# B3glct – Beta-1,3-glucosyltransferase in Mus musculus [Q8BHT6]

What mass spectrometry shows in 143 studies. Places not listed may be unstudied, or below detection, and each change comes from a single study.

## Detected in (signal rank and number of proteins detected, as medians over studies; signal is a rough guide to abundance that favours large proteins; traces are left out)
• GT1-7 cells | #940 of 3700 (1 study)
• gonadal white adipocytes | #1600 of 7600 (1 study)
• fibroblasts | #1700 of 7900 (1 study)
• NCU10K cells | #1200 of 3600 (1 study)
• triceps brachii muscle | #1000 of 2000 (1 study)
• hippocampal neurons | #2200 of 8000 (1 study)
• subcutaneous adipose tissue | #2400 of 8700 (1 study)
• tenocytes | #2100 of 6200 (1 study)
• mIMCD3 cells | #2000 of 5400 (1 study)
• visceral adipose tissue | #2600 of 8700 (1 study)
• kidney glomerulus | #2700 of 8800 (1 study)
• calvarial osteoblasts | #2000 of 4800 (1 study)
• mesangial cells | #1800 of 3500 (1 study)
• astrocytes | #2400 of 6200 (1 study)
• C2C12 cells | #2800 of 7200 (1 study)
• Pfa1 embryonic fibroblasts | #1700 of 2800 (1 study)
• splenic red pulp macrophages | #2700 of 6400 (1 study)
• cardiomyocytes | #2500 of 5500 (1 study)
• lymph node fibroblastic reticular cells | #1800 of 2800 (1 study)
• spinal cord stem cell cultures | #2400 of 4900 (1 study)
• Y1 cells | #2000 of 3400 (1 study)
• epididymal white adipose tissue | #2600 of 5500 (4 studies, 2200 to 2800)
• colon epithelial cells | #3000 of 6800 (3 studies, 2900 to 3600)
• embryonic fibroblasts | #3000 of 6800 (14 studies, middle half 2400 to 3700)
• somites | #3200 of 7500 (1 study)
• colon epithelium (Mus musculus with Citrobacter rodentium) | #3000 of 6300 (1 study)
• dorsal root ganglion | #3500 of 8800 (2 studies, 3000 to 4100)
• anterior presomitic mesoderm | #3300 of 7500 (1 study)
• neural stem cells | #3000 of 6500 (2 studies, 1900 to 4200)
• embryonic cerebral cortex | #3000 of 6200 (2 studies, 2800 to 3100)
• thoracic aorta | #3400 of 7900 (1 study)
• full-grown oocytes | #2400 of 3800 (2 studies, 2300 to 2500)
• posterior presomitic mesoderm | #3300 of 7400 (1 study)
• embryo head | #3300 of 7400 (1 study)
• thalamus | #3700 of 8800 (1 study)
• pericytes | #2800 of 5000 (1 study)
• small intestine epithelium | #2800 of 4900 (1 study)
• gonadal adipose tissue | #3300 of 6400 (1 study)
• glomeruli | #4100 of 9700 (1 study)
• Hoxb8-derived macrophages | #2700 of 4300 (1 study)
• glomerulus | #2700 of 4100 (2 studies, 2500 to 2800)
• kidney | #3500 of 6800 (5 studies, 3200 to 7100)
• brown adipose tissue | #2900 of 4700 (3 studies, 2800 to 4200)
• blood progenitor cells | #3800 of 8300 (1 study)
• ovary | #3600 of 6900 (2 studies, 3500 to 3600)
• liver-recruited macrophages | #2900 of 4600 (1 study)
• forebrain excitatory neurons | #3000 of 4700 (1 study)
• cerebral cortex | #3600 of 6800 (5 studies, 2000 to 5100)
• pancreatic epithelial cells | #3200 of 5400 (1 study)
• quadriceps muscle | #2800 of 4000 (1 study)
• lung fibroblasts | #3700 of 7100 (1 study)
• jejunum | #3900 of 7600 (2 studies, 3000 to 4800)
• skin fibroblasts | #3300 of 5400 (1 study)
• testis | #4400 of 9600 (2 studies, 3900 to 4900)
• adipose tissue | #3700 of 6500 (1 study)
• preosteoclasts | #3500 of 5600 (1 study)
• cortical neurons | #3900 of 6900 (3 studies, 2900 to 5200)
• bone marrow inflammatory monocytes | #3900 of 6700 (1 study)
• mini-oocytes | #3700 of 6000 (1 study)
• cerebellum | #3800 of 6500 (2 studies, 3600 to 4000)
• peritoneal macrophages | #3900 of 6800 (1 study)
• bEnd.3 cells | #3600 of 5600 (1 study)
• embryonic stem cells | #3900 of 6300 (4 studies, 2700 to 4800)
• cardiac outflow tract | #3900 of 6200 (1 study)
• NIH-3T3 cells | #4100 of 6800 (3 studies, 2900 to 4700)
• large intestine | #4200 of 7300 (1 study)
• cortical astrocytes | #4000 of 6500 (1 study)
• subcutaneous white adipose tissue | #3900 of 6100 (3 studies, 3400 to 4000)
• spinal cord neural stem cells | #3700 of 5400 (1 study)
• hypothalamus | #4200 of 6800 (2 studies, 3900 to 4600)
• prefrontal cortex | #4100 of 6200 (1 study)
• thymus | #4600 of 8000 (1 study)
• brain | #4300 of 6700 (9 studies, middle half 3700 to 4400)
• podocytes | #4500 of 7400 (1 study)
• hippocampus | #4600 of 7500 (4 studies, 4000 to 5200)
• primary myoblasts | #4100 of 6000 (1 study)
• spermatocytes | #4500 of 7000 (1 study)
• small intestine | #4500 of 6900 (1 study)
• bone marrow-derived macrophages | #4900 of 8000 (2 studies, 4800 to 5000)
• ML-1 cells | #4700 of 7000 (1 study)
• IMG microglial cells | #5100 of 7800 (2 studies, 4400 to 5700)
• lung | #5500 of 8400 (5 studies, 1200 to 6200)
• mammary xenograft tumor (Homo sapiens with Mus musculus) | #5500 of 8300 (1 study)
• liver | #5400 of 7900 (2 studies, 3500 to 7400)
• BV-2 cells | #5600 of 8100 (1 study)
• primary neurons | #6100 of 9200 (1 study)

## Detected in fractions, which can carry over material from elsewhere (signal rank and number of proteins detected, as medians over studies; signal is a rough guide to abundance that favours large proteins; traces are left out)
• adipocytes, extracellular vesicles | #490 of 1800 (1 study)
• mesothelial cells, membranes | #1400 of 6000 (1 study)

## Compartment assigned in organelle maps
• endoplasmic reticulum | cortical neurons, primary neurons

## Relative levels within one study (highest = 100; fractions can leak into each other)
• mesangial cells 100, glomerular endothelial cells 16
• fractions of 4T1 cells: motile vesicles 100, blebbisomes 29, 2800 g pellet 14, large extracellular vesicles 6, down to small extracellular vesicles 4

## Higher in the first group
• Compound 27 Elovl1 inhibitor (5 days) vs vehicle — cytoplasmic fraction of bone marrow cells from INR leukemic mice co-cultured with bone marrow endothelial cells — 1.5× (n=3)
• Compound 27 Elovl1 inhibitor (7 days) vs vehicle — membrane fraction of bone marrow cells from INR leukemic mice co-cultured with bone marrow endothelial cells — 1.6× (n=3)
• diet-induced obesity (high-fat diet) vs normal chow control — brown adipose tissue of adult male C57BL/6J mice — 1.7× (n=6)
• Zbed6 knockout vs wild type — C2C12 mouse myoblast cells — 1.7×
• Lsd1 knockout vs wild type — mouse CCE embryonic stem cells — 1.4× (n=4)
• Ctu1 knockout vs control, both with 50 nM rapamycin — mouse EPP2 pancreatic cancer cells with doxycycline-induced Cas9 — 1.5× (n=5)
• CDAHFD vs regular chow — liver of mice — 1.6× (n=6)
• Erk1 R84H vs wild-type Erk1, day 3 — NIH3T3 mouse fibroblast stable clones expressing human Erk1 — 2.1× (n=3)
• postnatal day 5 vs day 2 — oocytes isolated from mouse ovaries — 2.6× (n=6)
• Pkp2 conditional knockout vs control — right ventricle of mice — 1.4× (n=5)
• early diplotene vs late pachytene spermatocytes — sorted male germ cells from mouse testis — 1.7× (n=3)

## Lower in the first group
• trametinib plus nintedanib (3 days) vs untreated — secreted proteins in concentrated culture supernatant of mouse 9091 pancreatic cancer cells — 4.7× (n=3)
• TLR9 ligand added vs none, in wild-type B cells stimulated with anti-IgM and anti-CD40 — splenic CD23+ B cells from mice, purified and stimulated in vitro — 1.8× (n=4)
• TLR9 ligand added vs none, in Rock1 knockout B cells stimulated with anti-IgM and anti-CD40 — splenic CD23+ B cells from mice, purified and stimulated in vitro — 1.8× (n=4)
• 4 weeks vs 1 week of age — brain of C57BL/6J mice — 2.8× (n=9)
• high-fat diet vs normal chow diet — interscapular brown adipose tissue of mice — 1.4× (n=4)
• day 3 vs day 0 of reprogramming, CYLD-deficient — mouse embryonic fibroblasts and early iPSC colonies during reprogramming with Yamanaka factors — 1.8× (n=3)
• wild-type LSD1 rescue vs Lsd1 knockout — mouse CCE embryonic stem cells — 1.3× (n=4)
• catalytic-mutant LSD1 (A540E/K662A) rescue vs Lsd1 knockout — mouse CCE embryonic stem cells — 1.3× (n=4)
• 4 weeks vs 1 week of age — kidney of C57BL/6J mice — 2.4× (n=10)
• 4F mini-oocytes (day 21) vs in vivo fully grown oocytes — oocyte-like cells (mini-oocytes) induced in culture from mouse embryonic stem cells vs fully grown oocytes collected from ovaries of mice — 2.3× (n=3)

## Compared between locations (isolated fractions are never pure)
• MoVes vs small EVs — extracellular vesicles from mouse 4T1 breast cancer cells — 25× higher (n=3)
• MoVes vs large EVs — extracellular vesicles from mouse 4T1 breast cancer cells — 14× higher (n=3)
• GFP-positive interneurons vs GFP-negative cells, both sham — Mus musculus — 5.2× higher (n=6)
• dorsal spinal cord vs dorsal root ganglia — Mus musculus — 4× lower (n=6)
• mesangial cells vs endothelial cells — Mus musculus — 5.6× higher (n=5)